== Protein composition of PMA-differentiated human THP-1 macrophages (M0) (1 to 253 of 5572) ==

Human THP-1 monocytic leukemia cells were turned into adherent, macrophage-like cells with a brief, low dose of phorbol-12-myristate-13-acetate (PMA), a protein kinase C activator, followed by several days of rest in fresh medium. These non-polarized 'M0' cells are the baseline from which M1-like and M2-like states are induced.

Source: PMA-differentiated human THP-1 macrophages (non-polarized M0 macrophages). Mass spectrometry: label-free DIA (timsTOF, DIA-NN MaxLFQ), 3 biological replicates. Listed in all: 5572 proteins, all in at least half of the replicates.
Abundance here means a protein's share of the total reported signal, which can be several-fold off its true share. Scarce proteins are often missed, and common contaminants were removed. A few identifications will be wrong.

H2AC20/H2AC18 (Histone H2A type 2-C): 2.9%; H4C1 (Histone H4): 2.2%; ACTB (Actin, cytoplasmic 1): 1.3%; PKM (Pyruvate kinase PKM): 1.1%; VIM (Vimentin): 1.1%; GAPDH (Glyceraldehyde-3-phosphate dehydrogenase): 1.1%; H3-7 (Histone H3-7): 0.88%; PPIA (Peptidyl-prolyl cis-trans isomerase A): 0.83%; S100A11 (Protein S100-A11): 0.8%; ATP5F1A (ATP synthase F(1) complex subunit alpha, mitochondrial): 0.75%; S100A6 (Protein S100-A6): 0.69%; ATP5F1B (ATP synthase F(1) complex subunit beta, mitochondrial): 0.66%; HSP90AB1 (Heat shock protein HSP 90-beta): 0.64%; H2BC12/H2BC12L/H2BC5/… (Histone H2B type 1-K): 0.6%; HSPE1 (10 kDa heat shock protein, mitochondrial): 0.58%; H1-4 (Histone H1.4): 0.56%; RPS27A (Ubiquitin-ribosomal protein eS31 fusion protein): 0.56%; CAP1 (Adenylyl cyclase-associated protein 1): 0.54%; CTSD (Cathepsin D): 0.51%; EEF1A1/EEF1A1P5 (Elongation factor 1-alpha 1): 0.51%; HSPA8 (Heat shock cognate 71 kDa protein): 0.49%; YWHAE (14-3-3 protein epsilon): 0.49%; PSAP (Prosaposin): 0.47%; H1-5 (Histone H1.5): 0.43%; ALDOA (Fructose-bisphosphate aldolase A): 0.43%; HSPA6 (Heat shock 70 kDa protein 6): 0.42%; CFL1 (Cofilin-1): 0.42%.
HNRNPA2B1 (Heterogeneous nuclear ribonucleoproteins A2/B1): 0.41%; PFN1 (Profilin-1): 0.4%; RAB1A (Ras-related protein Rab-1A): 0.4%; ENO1 (Alpha-enolase): 0.4%; CALR (Calreticulin): 0.39%; PPIB (Peptidyl-prolyl cis-trans isomerase B): 0.38%; ANXA2 (Annexin A2): 0.36%; MDH2 (Malate dehydrogenase, mitochondrial): 0.36%; LCP1 (Plastin-2): 0.34%; H2BC11/H2BC17/H2BC3/… (Histone H2B type 1-J): 0.34%; ANXA5 (Annexin A5): 0.34%; CALM1/CALM2/CALM3 (Calmodulin-1): 0.34%; CTSB (Cathepsin B): 0.33%; HSPA5 (Endoplasmic reticulum chaperone BiP): 0.33%; MACROH2A1 (Core histone macro-H2A.1): 0.33%; PDIA3 (Protein disulfide-isomerase A3): 0.33%; PLD3 (5'-3' exonuclease PLD3): 0.32%; SLC25A5 (ADP/ATP translocase 2): 0.31%; LDHB (L-lactate dehydrogenase B chain): 0.3%; ITGB2 (Integrin beta-2): 0.3%; GSN (Gelsolin): 0.29%; HSPD1 (60 kDa heat shock protein, mitochondrial): 0.29%; P4HB (Protein disulfide-isomerase): 0.28%; TPI1 (Triosephosphate isomerase): 0.27%; GPNMB (Transmembrane glycoprotein NMB): 0.27%; PRDX1 (Peroxiredoxin-1): 0.27%; LDHA (L-lactate dehydrogenase A chain): 0.27%.
RAN (GTP-binding nuclear protein Ran): 0.26%; LAMP1 (Lysosome-associated membrane glycoprotein 1): 0.26%; TUBA1C (Tubulin alpha-1C chain): 0.25%; MIF (Macrophage migration inhibitory factor): 0.25%; S100A4 (Protein S100-A4): 0.25%; SQOR (Sulfide:quinone oxidoreductase, mitochondrial): 0.25%; LMNA (Prelamin-A/C): 0.25%; LGALS1 (Galectin-1): 0.24%; ALOX5AP (Arachidonate 5-lipoxygenase-activating protein): 0.24%; CSTB (Cystatin-B): 0.24%; RPS8 (Small ribosomal subunit protein eS8): 0.24%; FLNA (Filamin-A): 0.24%; HMGA1 (High mobility group protein HMG-I/HMG-Y): 0.24%; RAP1A (Ras-related protein Rap-1A): 0.23%; PGK1 (Phosphoglycerate kinase 1): 0.23%; PPT1 (Palmitoyl-protein thioesterase 1): 0.23%; RPL23A (Large ribosomal subunit protein uL23): 0.22%; TRAP1 (Heat shock protein 75 kDa, mitochondrial): 0.21%; RPS9 (Small ribosomal subunit protein uS4): 0.2%; HSPA9 (Stress-70 protein, mitochondrial): 0.2%; RAC2 (Ras-related C3 botulinum toxin substrate 2): 0.19%; HSP90B1 (Endoplasmin): 0.19%; STIP1 (Stress-induced-phosphoprotein 1): 0.19%; TXN (Thioredoxin): 0.19%; TPM4 (Tropomyosin alpha-4 chain): 0.19%; YWHAZ (14-3-3 protein zeta/delta): 0.19%; MSN (Moesin): 0.19%.
TUBB (Tubulin beta chain): 0.18%; RAB14 (Ras-related protein Rab-14): 0.18%; MDH1 (Malate dehydrogenase, cytoplasmic): 0.18%; RAB5C (Ras-related protein Rab-5C): 0.18%; SLC25A3 (Solute carrier family 25 member 3): 0.18%; TPM3 (Tropomyosin alpha-3 chain): 0.17%; CS (Citrate synthase, mitochondrial): 0.17%; BANF1 (Barrier-to-autointegration factor): 0.17%; PHB1 (Prohibitin 1): 0.17%; SUB1 (Activated RNA polymerase II transcriptional coactivator p15): 0.17%; HNRNPU (Heterogeneous nuclear ribonucleoprotein U): 0.16%; PRDX6 (Peroxiredoxin-6): 0.16%; SH3BGRL3 (SH3 domain-binding glutamic acid-rich-like protein 3): 0.16%; SRSF1 (Serine/arginine-rich splicing factor 1): 0.16%; H2AZ1/H2AZ2 (Histone H2A.Z): 0.16%; ANP32A (Acidic leucine-rich nuclear phosphoprotein 32 family member A): 0.16%; TAGLN2 (Transgelin-2): 0.16%; LGALS3 (Galectin-3): 0.16%; ATP5MG (ATP synthase F(0) complex subunit g, mitochondrial): 0.16%; GSTO1 (Glutathione S-transferase omega-1): 0.15%; CDC42 (Cell division control protein 42 homolog): 0.15%; VAT1 (Synaptic vesicle membrane protein VAT-1 homolog): 0.15%; ARPC4 (Actin-related protein 2/3 complex subunit 4): 0.14%; EEF2 (Elongation factor 2): 0.14%; PGD (6-phosphogluconate dehydrogenase, decarboxylating): 0.14%; NME1 (Nucleoside diphosphate kinase A): 0.14%; HSP90AA1 (Heat shock protein HSP 90-alpha): 0.14%.
RPS19 (Small ribosomal subunit protein eS19): 0.14%; NCL (Nucleolin): 0.14%; CAPZB (F-actin-capping protein subunit beta): 0.14%; HNRNPC (Heterogeneous nuclear ribonucleoproteins C1/C2): 0.14%; RPS15A (Small ribosomal subunit protein uS8): 0.14%; TALDO1 (Transaldolase): 0.14%; ATP5PD (ATP synthase peripheral stalk subunit d, mitochondrial): 0.14%; HNRNPA1 (Heterogeneous nuclear ribonucleoprotein A1): 0.14%; RPS25 (Small ribosomal subunit protein eS25): 0.14%; ERP29 (Endoplasmic reticulum resident protein 29): 0.14%; YWHAB (14-3-3 protein beta/alpha): 0.13%; CLIC1 (Chloride intracellular channel protein 1): 0.13%; ATP5F1C (ATP synthase F(1) complex subunit gamma, mitochondrial): 0.13%; RPS6 (Small ribosomal subunit protein eS6): 0.13%; MYL6 (Myosin light polypeptide 6): 0.13%; PRDX3 (Thioredoxin-dependent peroxide reductase, mitochondrial): 0.13%; FABP5 (Fatty acid-binding protein 5): 0.13%; RAB7A (Ras-related protein Rab-7a): 0.13%; RPSA (Small ribosomal subunit protein uS2): 0.13%; RPS21 (Small ribosomal subunit protein eS21): 0.13%; HNRNPH1 (Heterogeneous nuclear ribonucleoprotein H): 0.13%; RPL27A (Large ribosomal subunit protein uL15): 0.13%; RPLP2 (Large ribosomal subunit protein P2): 0.12%; RPN1 (Dolichyl-diphosphooligosaccharide--protein glycosyltransferase subunit 1): 0.12%; ACADM (Medium-chain specific acyl-CoA dehydrogenase, mitochondrial): 0.12%; SRSF6 (Serine/arginine-rich splicing factor 6): 0.12%; PCBP2 (Poly(rC)-binding protein 2): 0.12%.
YWHAQ (14-3-3 protein theta): 0.12%; ARPC2 (Actin-related protein 2/3 complex subunit 2): 0.12%; EEF1B2 (Elongation factor 1-beta): 0.12%; SFPQ (Splicing factor, proline- and glutamine-rich): 0.12%; PHB2 (Prohibitin-2): 0.12%; RPS20 (Small ribosomal subunit protein uS10): 0.12%; RPL22 (Large ribosomal subunit protein eL22): 0.12%; CORO1A (Coronin-1A): 0.12%; ITGB5 (Integrin beta-5): 0.12%; NPM1 (Nucleophosmin): 0.12%; RPLP0 (Large ribosomal subunit protein uL10): 0.12%; PGAM1 (Phosphoglycerate mutase 1): 0.11%; RPS3A (Small ribosomal subunit protein eS1): 0.11%; RPS3 (Small ribosomal subunit protein uS3): 0.11%; LASP1 (LIM and SH3 domain protein 1): 0.11%; DDOST (Dolichyl-diphosphooligosaccharide--protein glycosyltransferase 48 kDa subunit): 0.11%; SRSF2 (Serine/arginine-rich splicing factor 2): 0.11%; HADHB (Trifunctional enzyme subunit beta, mitochondrial): 0.11%; PCBP1 (Poly(rC)-binding protein 1): 0.11%; ACTR3 (Actin-related protein 3): 0.11%; RPS16 (Small ribosomal subunit protein uS9): 0.11%; PARK7 (Parkinson disease protein 7): 0.11%; RPL7 (Large ribosomal subunit protein uL30): 0.11%; HNRNPK (Heterogeneous nuclear ribonucleoprotein K): 0.11%; APOE (Apolipoprotein E): 0.11%; ZMPSTE24 (CAAX prenyl protease 1 homolog): 0.11%; RPL12 (Large ribosomal subunit protein uL11): 0.11%.
RAB11B (Ras-related protein Rab-11B): 0.11%; YWHAG (14-3-3 protein gamma): 0.11%; ATP5PO (ATP synthase peripheral stalk subunit OSCP, mitochondrial): 0.11%; RHOA (Transforming protein RhoA): 0.11%; TUFM (Elongation factor Tu, mitochondrial): 0.11%; GNAI2 (Guanine nucleotide-binding protein G(i) subunit alpha-2): 0.1%; CAPZA1 (F-actin-capping protein subunit alpha-1): 0.1%; TPD52L2 (Tumor protein D54): 0.1%; GLO1 (Lactoylglutathione lyase): 0.1%; LAMP2 (Lysosome-associated membrane glycoprotein 2): 0.1%; PPIF (Peptidyl-prolyl cis-trans isomerase F, mitochondrial): 0.1%; MGST1 (Microsomal glutathione S-transferase 1): 0.1%; UBE2N (Ubiquitin-conjugating enzyme E2 N): 0.1%; GPI (Glucose-6-phosphate isomerase): 0.1%; ACTN4 (Alpha-actinin-4): 0.1%; MT-CO2 (Cytochrome c oxidase subunit 2): 0.099%; SSR1 (Translocon-associated protein subunit alpha): 0.099%; VDAC1 (Non-selective voltage-gated ion channel VDAC1): 0.099%; RPL18 (Large ribosomal subunit protein eL18): 0.099%; ATP1A1 (Sodium/potassium-transporting ATPase subunit alpha-1): 0.099%; SYNCRIP (Heterogeneous nuclear ribonucleoprotein Q): 0.098%; RPL35 (Large ribosomal subunit protein uL29): 0.097%; ARPC5 (Actin-related protein 2/3 complex subunit 5): 0.096%; CAPG (Macrophage-capping protein): 0.096%; TUBB4B (Tubulin beta-4B chain): 0.095%; EIF4A1 (Eukaryotic initiation factor 4A-I): 0.095%; HNRNPD (Heterogeneous nuclear ribonucleoprotein D0): 0.095%.
PTBP1 (Polypyrimidine tract-binding protein 1): 0.095%; IQGAP1 (Ras GTPase-activating-like protein IQGAP1): 0.095%; TMED9 (Transmembrane emp24 domain-containing protein 9): 0.094%; RPS2 (Small ribosomal subunit protein uS5): 0.094%; CCT8 (T-complex protein 1 subunit theta): 0.094%; PDIA6 (Protein disulfide-isomerase A6): 0.094%; SRSF3 (Serine/arginine-rich splicing factor 3): 0.094%; S100A10 (Protein S100-A10): 0.093%; EEF1G (Elongation factor 1-gamma): 0.093%; RPL30 (Large ribosomal subunit protein eL30): 0.093%; RPN2 (Dolichyl-diphosphooligosaccharide--protein glycosyltransferase subunit 2): 0.093%; FKBP1A (Peptidyl-prolyl cis-trans isomerase FKBP1A): 0.093%; GANAB (Neutral alpha-glucosidase AB): 0.092%; HADHA (Trifunctional enzyme subunit alpha, mitochondrial): 0.092%; S100A8 (Protein S100-A8): 0.092%; EIF5A (Eukaryotic translation initiation factor 5A-1): 0.092%; ATP5F1D (ATP synthase F(1) complex subunit delta, mitochondrial): 0.091%; VDAC2 (Non-selective voltage-gated ion channel VDAC2): 0.091%; RPL6 (Large ribosomal subunit protein eL6): 0.091%; CLTC (Clathrin heavy chain 1): 0.09%; HNRNPA3 (Heterogeneous nuclear ribonucleoprotein A3): 0.09%; HLA-B (HLA class I histocompatibility antigen, B alpha chain): 0.09%; ARPC3 (Actin-related protein 2/3 complex subunit 3): 0.089%; RPL27 (Large ribosomal subunit protein eL27): 0.089%; HMGB1 (High mobility group protein B1): 0.089%; TKT (Transketolase): 0.089%; ANP32B (Acidic leucine-rich nuclear phosphoprotein 32 family member B): 0.088%.
SCP2 (Sterol carrier protein 2): 0.088%; DBI (Acyl-CoA-binding protein): 0.087%; DECR1 (2,4-dienoyl-CoA reductase [(3E)-enoyl-CoA-producing], mitochondrial): 0.087%; RPL26L1 (Ribosomal protein uL24-like): 0.087%; CAT (Catalase): 0.086%; RPS13 (Small ribosomal subunit protein uS15): 0.086%; ATP5ME (ATP synthase F(0) complex subunit e, mitochondrial): 0.086%; RPL31 (Large ribosomal subunit protein eL31): 0.085%; LMAN2 (Vesicular integral-membrane protein VIP36): 0.085%; AK2 (Adenylate kinase 2, mitochondrial): 0.085%; GDI2 (Rab GDP dissociation inhibitor beta): 0.084%; WDR1 (WD repeat-containing protein 1): 0.084%; HNRNPDL (Heterogeneous nuclear ribonucleoprotein D-like): 0.084%; RPL4 (Large ribosomal subunit protein uL4): 0.084%; CCT3 (T-complex protein 1 subunit gamma): 0.084%; SH3BGRL (Adapter SH3BGRL): 0.084%; XRCC5 (X-ray repair cross-complementing protein 5): 0.084%; RACK1 (Small ribosomal subunit protein RACK1): 0.083%; VCP (Transitional endoplasmic reticulum ATPase): 0.083%; SET (Protein SET): 0.082%; RPS5 (Small ribosomal subunit protein uS7): 0.082%; RPL10A (Large ribosomal subunit protein uL1): 0.082%; ARF5 (ADP-ribosylation factor 5): 0.082%; RPS18 (Small ribosomal subunit protein uS13): 0.081%; COX4I1 (Cytochrome c oxidase subunit 4 isoform 1, mitochondrial): 0.081%; ATP5PB (ATP synthase peripheral stalk subunit b, mitochondrial): 0.081%; RPL13 (Large ribosomal subunit protein eL13): 0.081%.
SLC25A6 (ADP/ATP translocase 3): 0.08%; UBE2V1 (Ubiquitin-conjugating enzyme E2 variant 1): 0.079%; APEX1 (DNA repair nuclease/redox regulator APEX1): 0.079%; CCT4 (T-complex protein 1 subunit delta): 0.079%; TCP1 (T-complex protein 1 subunit alpha): 0.078%; RPS7 (Small ribosomal subunit protein eS7): 0.078%; CANX (Calnexin): 0.077%; DPP7 (Dipeptidyl peptidase 2): 0.077%; SCARB2 (Lysosome membrane protein 2): 0.077%; HSPB1 (Heat shock protein beta-1): 0.076%.

Besides histones and glycolytic enzymes, lysosomal proteins such as cathepsin D, cathepsin B, prosaposin and PLD3 rank high, fitting the phagocytic, lysosome-rich character of macrophages. Vimentin and the S100 proteins S100A11 and S100A6 are also prominent.